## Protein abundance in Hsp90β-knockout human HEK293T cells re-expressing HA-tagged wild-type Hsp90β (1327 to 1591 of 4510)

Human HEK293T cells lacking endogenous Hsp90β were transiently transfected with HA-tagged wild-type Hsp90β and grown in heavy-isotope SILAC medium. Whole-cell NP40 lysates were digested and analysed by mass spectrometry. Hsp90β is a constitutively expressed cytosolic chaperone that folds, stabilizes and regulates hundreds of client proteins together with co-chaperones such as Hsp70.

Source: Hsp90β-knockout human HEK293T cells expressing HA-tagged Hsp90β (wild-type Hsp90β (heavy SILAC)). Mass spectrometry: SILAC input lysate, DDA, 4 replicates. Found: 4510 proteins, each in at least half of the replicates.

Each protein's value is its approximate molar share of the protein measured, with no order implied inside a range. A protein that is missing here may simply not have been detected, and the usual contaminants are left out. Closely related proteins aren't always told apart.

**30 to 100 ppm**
- Mth938 domain-containing protein (AAMDC) [Q9H7C9]
- Short/branched chain specific acyl-CoA dehydrogenase, mitochondrial (ACADSB) [P45954]
- Alpha-adducin (ADD1) [P35611]
- ADP-ribosylhydrolase ARH3 (ADPRS) [Q9NX46]
- Alkyldihydroxyacetonephosphate synthase, peroxisomal (AGPS) [O00116]
- GTP:AMP phosphotransferase AK3, mitochondrial (AK3) [Q9UIJ7]
- Aldo-keto reductase family 1 member A1 (AKR1A1) [P14550]
- AP-1 complex subunit beta-1 (AP1B1) [Q10567]
- AP-1 complex subunit mu-1 (AP1M1) [Q9BXS5]
- Arfaptin-2 (ARFIP2) [P53365]
- Rho GTPase-activating protein 17 (ARHGAP17) [Q68EM7]
- ADP-ribosylation factor-like protein 1 (ARL1) [P40616]
- Actin-related protein 2/3 complex subunit 5-like protein (ARPC5L) [Q9BPX5]
- Isoaspartyl peptidase/L-asparaginase (ASRGL1) [Q7L266]
- V-type proton ATPase subunit C 1 (ATP6V1C1) [P21283]
- BAG family molecular chaperone regulator 3 (BAG3) [O95817]
- Apoptosis regulator BAX (BAX) [Q07812]
- Branched-chain-amino-acid aminotransferase, cytosolic (BCAT1) [P54687]
- Ester hydrolase C11orf54 (C11orf54) [Q9H0W9]
- Protein C10 (C12orf57) [Q99622]
- Multifunctional protein CAD (CAD) [P27708]
- Caldesmon 1 (CALD1) [E9PGZ1]
- Histone-arginine methyltransferase CARM1 (CARM1) [Q86X55]
- Catalase (CAT) [P04040]
- Chromobox protein homolog 3 (CBX3) [Q13185]
- Cell cycle and apoptosis regulator protein 2 (CCAR2) [Q8N163]
- CD276 antigen (CD276) [Q5ZPR3]
- CD9 antigen (CD9) [P21926]
- Ubiquitin-conjugating enzyme E2 R1 (CDC34) [P49427]
- Cyclin-dependent kinase 2 (CDK2) [P24941]
- Cyclin-dependent kinase 5 (CDK5) [Q00535]
- Cytoskeleton-associated protein 5 (CKAP5) [Q14008]
- COX assembly mitochondrial protein 2 homolog (CMC2) [Q9NRP2]
- Cx9C motif-containing protein 4 (CMC4) [P56277]
- Calponin-2 (CNN2) [Q99439]
- 2',3'-cyclic-nucleotide 3'-phosphodiesterase (CNP) [P09543]
- Cytochrome c oxidase assembly factor 4 homolog, mitochondrial (COA4) [Q9NYJ1]
- COMM domain-containing protein 9 (COMMD9) [Q9P000]
- COP9 signalosome complex subunit 6 (COPS6) [Q7L5N1]
- COP9 signalosome complex subunit 7b (COPS7B) [Q9H9Q2]
- Coronin-1C (CORO1C) [Q9ULV4]
- Cytochrome c oxidase subunit 7A2-like, mitochondrial (COX7A2L) [O14548]
- Oxygen-dependent coproporphyrinogen-III oxidase, mitochondrial (CPOX) [P36551]
- Cleavage and polyadenylation specificity factor subunit 6 (CPSF6) [Q16630]
- Carnitine O-palmitoyltransferase 2, mitochondrial (CPT2) [P23786]
- Adapter molecule crk (CRK) [P46108]
- C-terminal-binding protein 2 (CTBP2) [P56545]
- Cullin-2 (CUL2) [Q13617]
- NADH-cytochrome b5 reductase 1 (CYB5R1) [Q9UHQ9]
- Small ribosomal subunit protein mS29 (DAP3) [P51398]
- DCN1-like protein 1 (DCUN1D1) [Q96GG9]
- Protein DDI1 homolog 2 (DDI2) [Q5TDH0]
- DDRGK domain-containing protein 1 (DDRGK1) [Q96HY6]
- Density-regulated protein (DENR) [O43583]
- Dihydrolipoyllysine-residue succinyltransferase component of 2-oxoglutarate dehydrogenase complex, mitochondrial (DLST) [P36957]
- Dynamin-2 (DNM2) [P50570]
- Dipeptidyl peptidase 3 (DPP3) [Q9NY33]
- Dr1-associated corepressor (DRAP1) [Q14919]
- Developmentally-regulated GTP-binding protein 1 (DRG1) [Q9Y295]
- Desmoglein-2 (DSG2) [Q14126]
- Delta(3,5)-Delta(2,4)-dienoyl-CoA isomerase, mitochondrial (ECH1) [Q13011]
- Enhancer of mRNA-decapping protein 4 (EDC4) [Q6P2E9]
- 116 kDa U5 small nuclear ribonucleoprotein component (EFTUD2) [Q15029]
- Eukaryotic translation initiation factor 2A (EIF2A) [Q9BY44]
- Translation initiation factor eIF2B subunit beta (EIF2B2) [P49770]
- Eukaryotic initiation factor 4A-III (EIF4A3) [P38919]
- Eukaryotic translation initiation factor 4E-binding protein 2 (EIF4EBP2) [Q13542]
- Eukaryotic translation initiation factor 4 gamma 2 (EIF4G2) [P78344]
- ER membrane protein complex subunit 2 (EMC2) [Q15006]
- ER membrane protein complex subunit 8 (EMC8) [O43402]
- Band 4.1-like protein 3 (EPB41L3) [Q9Y2J2]
- Erlin-2 (ERLIN2) [O94905]
- Exocyst complex component 1 (EXOC1) [Q9NV70]
- Exosome complex component RRP42 (EXOSC7) [Q15024]
- Protein FAM98B (FAM98B) [Q52LJ0]
- Mitochondrial fission 1 protein (FIS1) [Q9Y3D6]
- Peptidyl-prolyl cis-trans isomerase FKBP10 (FKBP10) [Q96AY3]
- Filamin-B (FLNB) [O75369]
- Alpha-ketoglutarate-dependent dioxygenase FTO (FTO) [Q9C0B1]
- Grancalcin (GCA) [P28676]
- Glutamate--cysteine ligase regulatory subunit (GCLM) [P48507]
- Stalled ribosome sensor GCN1 (GCN1) [Q92616]
- Elongation factor G, mitochondrial (GFM1) [Q96RP9]
- Gamma-glutamylcyclotransferase (GGCT) [O75223]
- Guanine nucleotide-binding protein G(i) subunit alpha-3 (GNAI3) [P08754]
- Glucosamine 6-phosphate N-acetyltransferase (GNPNAT1) [Q96EK6]
- N-acetylglucosamine-6-sulfatase (GNS) [P15586]
- EKC/KEOPS complex subunit GON7 (GON7) [Q9BXV9]
- Glutathione peroxidase 1 (GPX1) [P07203]
- GSK3B-interacting protein (GSKIP) [Q9P0R6]
- Glutathione synthetase (GSS) [P48637]
- Histone H1.2 (H1-2/H1-3) [P16403]
- Histone H3.2 (H3C15/H3-4/H3-3A/…) [Q71DI3]
- Very-long-chain (3R)-3-hydroxyacyl-CoA dehydratase 3 (HACD3) [Q9P035]
- 3-hydroxyisobutyryl-CoA hydrolase, mitochondrial (HIBCH) [Q6NVY1]
- HIG1 domain family member 2A, mitochondrial (HIGD2A) [Q9BW72]
- Signal peptide peptidase (HM13) [Q8TCT9]
- Heterogeneous nuclear ribonucleoprotein R (HNRNPR) [O43390]
- Heterogeneous nuclear ribonucleoprotein U-like protein 1 (HNRNPUL1) [Q9BUJ2]
- HCLS1-binding protein 3 (HS1BP3) [Q53T59]
- Hydroxysteroid dehydrogenase-like protein 2 (HSDL2) [Q6YN16]
- Immediate early response 3-interacting protein 1 (IER3IP1) [Q9Y5U9]
- Immunoglobulin-binding protein 1 (IGBP1) [P78318]
- Insulin-like growth factor 2 mRNA-binding protein 3 (IGF2BP3) [O00425]
- Insulin receptor substrate 4 (IRS4) [O14654]
- IST1 homolog (IST1) [P53990]
- Kinectin (KTN1) [Q86UP2]
- La-related protein 1 (LARP1) [Q6PKG0]
- Galectin-related protein (LGALSL) [Q3ZCW2]
- Latexin (LXN) [Q9BS40]
- Cell growth-regulating nucleolar protein (LYAR) [Q9NX58]
- Dual specificity mitogen-activated protein kinase kinase 2 (MAP2K2) [P36507]
- Microtubule-associated protein 4 (MAP4) [P27816]
- Mitogen-activated protein kinase 3 (MAPK3) [P27361]
- Muscleblind-like protein 1 (MBNL1) [Q9NR56]
- Methylcrotonoyl-CoA carboxylase beta chain, mitochondrial (MCCC2) [Q9HCC0]
- NAD-dependent malic enzyme, mitochondrial (ME2) [P23368]
- LRP chaperone MESD (MESD) [Q14696]
- Methionine aminopeptidase 2 (METAP2) [P50579]
- MICOS complex subunit MIC13 (MICOS13) [Q5XKP0]
- Mannose-P-dolichol utilization defect 1 protein (MPDU1) [O75352]
- Large ribosomal subunit protein uL13m (MRPL13) [Q9BYD1]
- Large ribosomal subunit protein uL14m (MRPL14) [Q6P1L8]
- Large ribosomal subunit protein uL15m (MRPL15) [Q9P015]
- Large ribosomal subunit protein bL28m (MRPL28) [Q13084]
- Large ribosomal subunit protein mL40 (MRPL40) [Q9NQ50]
- Large ribosomal subunit protein mL46 (MRPL46) [Q9H2W6]
- Large ribosomal subunit protein mL48 (MRPL48) [Q96GC5]
- Large ribosomal subunit protein mL49 (MRPL49) [Q13405]
- Large ribosomal subunit protein mL53 (MRPL53) [Q96EL3]
- Large ribosomal subunit protein mL62 (MRPL58) [Q14197]
- Small ribosomal subunit protein uS14m (MRPS14) [O60783]
- Small ribosomal subunit protein bS16m (MRPS16) [Q9Y3D3]
- Small ribosomal subunit protein uS3m (MRPS24) [Q96EL2]
- Small ribosomal subunit protein mS25 (MRPS25) [P82663]
- Small ribosomal subunit protein bS6m (MRPS6) [P82932]
- ATP synthase F(0) complex subunit a (MT-ATP6) [P00846]
- Bifunctional methylenetetrahydrofolate dehydrogenase/cyclohydrolase, mitochondrial (MTHFD2) [P13995]
- Matrix-remodeling-associated protein 7 (MXRA7) [P84157]
- N-alpha-acetyltransferase 15, NatA auxiliary subunit (NAA15) [Q9BXJ9]
- Alpha-soluble NSF attachment protein (NAPA) [P54920]
- Protein NDRG2 (NDRG2) [Q9UN36]
- Protein NDRG3 (NDRG3) [Q9UGV2]
- NADH dehydrogenase [ubiquinone] 1 alpha subcomplex subunit 10, mitochondrial (NDUFA10) [O95299]
- NADH dehydrogenase [ubiquinone] 1 alpha subcomplex subunit 2 (NDUFA2) [O43678]
- NADH dehydrogenase [ubiquinone] 1 alpha subcomplex subunit 7 (NDUFA7) [O95182]
- NADH dehydrogenase [ubiquinone] 1 beta subcomplex subunit 8, mitochondrial (NDUFB8) [O95169]
- NADH-ubiquinone oxidoreductase 75 kDa subunit, mitochondrial (NDUFS1) [P28331]
- NADH dehydrogenase [ubiquinone] iron-sulfur protein 4, mitochondrial (NDUFS4) [O43181]
- NADH dehydrogenase [ubiquinone] iron-sulfur protein 6, mitochondrial (NDUFS6) [O75380]
- NADH dehydrogenase [ubiquinone] iron-sulfur protein 7, mitochondrial (NDUFS7) [O75251]
- NADH dehydrogenase [ubiquinone] iron-sulfur protein 8, mitochondrial (NDUFS8) [O00217]
- NADH dehydrogenase [ubiquinone] flavoprotein 1, mitochondrial (NDUFV1) [P49821]
- Na(+)/H(+) exchange regulatory cofactor NHE-RF1 (NHERF1) [O14745]
- NHL repeat-containing protein 2 (NHLRC2) [Q8NBF2]
- NIF3-like protein 1 (NIF3L1) [Q9GZT8]
- Protein NipSnap homolog 2 (NIPSNAP2) [O75323]
- Omega-amidase NIT2 (NIT2) [Q9NQR4]
- Glycylpeptide N-tetradecanoyltransferase 1 (NMT1) [P30419]
- Cytosolic Fe-S cluster assembly factor NUBP1 (NUBP1) [P53384]
- U8 snoRNA-decapping enzyme (NUDT16) [Q96DE0]
- ADP-ribose pyrophosphatase, mitochondrial (NUDT9) [Q9BW91]
- Nuclear pore complex protein Nup50 (NUP50) [Q9UKX7]
- Nuclear pore complex protein Nup93 (NUP93) [Q8N1F7]
- Esterase OVCA2 (OVCA2) [Q8WZ82]
- Platelet-activating factor acetylhydrolase IB subunit beta (PAFAH1B1) [P43034]
- Bifunctional 3'-phosphoadenosine 5'-phosphosulfate synthase 1 (PAPSS1) [O43252]
- Bifunctional 3'-phosphoadenosine 5'-phosphosulfate synthase 2 (PAPSS2) [O95340]
- Phosphoenolpyruvate carboxykinase [GTP], mitochondrial (PCK2) [Q16822]
- Choline-phosphate cytidylyltransferase A (PCYT1A) [P49585]
- 2',5'-phosphodiesterase 12 (PDE12) [Q6L8Q7]
- PDZ domain-containing protein 11 (PDZD11) [Q5EBL8]
- DNA-directed RNA polymerases I and III subunit RPAC1 (POLR1C) [O15160]
- DNA-directed RNA polymerases I, II, and III subunit RPABC1 (POLR2E) [P19388]
- DNA-directed RNA polymerases I, II, and III subunit RPABC3 (POLR2H) [P52434]
- DNA-directed RNA polymerase II subunit RPB9 (POLR2I) [P36954]
- Serum paraoxonase/arylesterase 2 (PON2) [Q15165]
- Protein phosphatase 1F (PPM1F) [P49593]
- Protein phosphatase 3 catalytic subunit alpha (PPP3CA) [Q08209]
- cAMP-dependent protein kinase type I-alpha regulatory subunit (PRKAR1A) [P10644]
- Phosphoribosyltransferase domain-containing protein 1 (PRTFDC1) [Q9NRG1]
- Prostaglandin E synthase 2 (PTGES2) [Q9H7Z7]
- Protein tyrosine phosphatase type IVA 2 (PTP4A2/PTP4A1) [Q12974]
- Poly(U)-binding-splicing factor PUF60 (PUF60) [Q9UHX1]
- Transcriptional activator protein Pur-alpha (PURA) [Q00577]
- Pyrroline-5-carboxylate reductase 3 (PYCR3) [Q53H96]
- Dihydropteridine reductase (QDPR) [P09417]
- Ras-related protein Rab-8A (RAB8A) [P61006]
- Geranylgeranyl transferase type-2 subunit beta (RABGGTB) [P53611]
- mRNA export factor RAE1 (RAE1) [P78406]
- Ran-binding protein 3 (RANBP3) [Q9H6Z4]
- Ribonucleoprotein PTB-binding 1 (RAVER1) [Q8IY67]
- Protein RER1 (RER1) [O15258]
- GTP-binding protein Rheb (RHEB) [Q15382]
- 2-iminobutanoate/2-iminopropanoate deaminase (RIDA) [P52758]
- Replication protein A 70 kDa DNA-binding subunit (RPA1) [P27694]
- Regulation of nuclear pre-mRNA domain-containing protein 1B (RPRD1B) [Q9NQG5]
- Ribosomal protein eS27-like (RPS27L) [Q71UM5]
- Ribonucleoside-diphosphate reductase subunit M2 (RRM2) [P31350]
- Reticulon-4 (RTN4) [Q9NQC3]
- Secretory carrier-associated membrane protein 4 (SCAMP4) [Q969E2]
- Stearoyl-CoA desaturase (SCD) [O00767]
- Stromal cell-derived factor 2 (SDF2) [Q99470]
- Signal peptidase complex catalytic subunit SEC11A (SEC11A) [P67812]
- Protein transport protein Sec61 subunit alpha isoform 1 (SEC61A1) [P61619]
- Translocation protein SEC62 (SEC62) [Q99442]
- Splicing factor 3B subunit 6 (SF3B6) [Q9Y3B4]
- Tricarboxylate transport protein, mitochondrial (SLC25A1) [P53007]
- SLC35A4 upstream open reading frame protein (SLC35A4) [L0R6Q1]
- Structural maintenance of chromosomes protein 4 (SMC4) [Q9NTJ3]
- Survival of motor neuron-related-splicing factor 30 (SMNDC1) [O75940]
- Synaptosomal-associated protein 23 (SNAP23) [O00161]
- Synaptosomal-associated protein 29 (SNAP29) [O95721]
- U1 small nuclear ribonucleoprotein A (SNRPA) [P09012]
- Sorting nexin-1 (SNX1) [Q13596]
- Sorting nexin-6 (SNX6) [Q9UNH7]
- Sterol O-acyltransferase 1 (SOAT1) [P35610]
- Kinetochore protein Spc24 (SPC24) [Q8NBT2]
- Spectrin beta chain, non-erythrocytic 1 (SPTBN1) [Q01082]
- Signal recognition particle 19 kDa protein (SRP19) [P09132]
- Signal recognition particle receptor subunit beta (SRPRB) [Q9Y5M8]
- Serine/arginine-rich splicing factor 1 (SRSF1) [Q07955]
- Serine/arginine-rich splicing factor 11 (SRSF11) [Q05519]
- Serine/arginine-rich splicing factor 7 (SRSF7) [Q16629]
- Signal transducing adapter molecule 1 (STAM) [Q92783]
- Signal transducer and activator of transcription 1-alpha/beta (STAT1) [P42224]
- Double-stranded RNA-binding protein Staufen homolog 1 (STAU1) [O95793]
- Stomatin (STOM) [P27105]
- Dolichyl-diphosphooligosaccharide--protein glycosyltransferase subunit STT3A (STT3A) [P46977]
- Succinate--CoA ligase [GDP-forming] subunit beta, mitochondrial (SUCLG2) [Q96I99]
- Inactive C-alpha-formylglycine-generating enzyme 2 (SUMF2) [Q8NBJ7]
- Tax1-binding protein 3 (TAX1BP3) [O14907]
- Tubulin-specific chaperone E (TBCE) [Q15813]
- FAST kinase domain-containing protein 4 (TBRG4) [Q969Z0]
- Transcription elongation factor A protein 1 (TCEA1) [P23193]
- Mitochondrial import inner membrane translocase subunit Tim10 (TIMM10) [P62072]
- Mitochondrial import inner membrane translocase subunit TIM50 (TIMM50) [Q3ZCQ8]
- Mitochondrial import inner membrane translocase subunit Tim8 B (TIMM8B) [Q9Y5J9]
- Transmembrane emp24 domain-containing protein 1 (TMED1) [Q13445]
- Transmembrane protein 43 (TMEM43) [Q9BTV4]
- Tropomodulin-3 (TMOD3) [Q9NYL9]
- Target of Myb1 membrane trafficking protein (TOM1) [O60784]
- Mitochondrial import receptor subunit TOM20 homolog (TOMM20) [Q15388]
- Torsin-1A-interacting protein 1 (TOR1AIP1) [Q5JTV8]
- Trafficking protein particle complex subunit 3 (TRAPPC3) [O43617]
- Tetraspanin-6 (TSPAN6) [O43657]
- Tubulin alpha-4A chain (TUBA4A) [P68366]
- Tubulin beta-3 chain (TUBB3) [Q13509]
- Thioredoxin domain-containing protein 9 (TXNDC9) [O14530]
- Thioredoxin reductase 2, mitochondrial (TXNRD2) [Q9NNW7]
- Ubiquitin-like modifier-activating enzyme 5 (UBA5) [Q9GZZ9]
- Ubiquitin-conjugating enzyme E2 G1 (UBE2G1) [P62253]
- Ubiquitin-conjugating enzyme E2 S (UBE2S) [Q16763]
- Ubiquitin domain-containing protein UBFD1 (UBFD1) [O14562]
- Ubiquilin-4 (UBQLN4) [Q9NRR5]
- Ubiquitin recognition factor in ER-associated degradation protein 1 (UFD1) [Q92890]
- Regulator of nonsense transcripts 1 (UPF1) [Q92900]
- Cytochrome b-c1 complex subunit 9 (UQCR10) [Q9UDW1]
- Non-selective voltage-gated ion channel VDAC3 (VDAC3) [Q9Y277]
- Vacuolar protein sorting-associated protein 28 homolog (VPS28) [Q9UK41]
- Vacuolar protein sorting-associated protein 4B (VPS4B) [O75351]
- Vesicle transport through interaction with t-SNAREs homolog 1B (VTI1B) [Q9UEU0]
- Synaptobrevin homolog YKT6 (YKT6) [O15498]
- Zinc finger CCCH domain-containing protein 15 (ZC3H15) [Q8WU90]
- Protein ZNRD2 (ZNRD2) [O60232]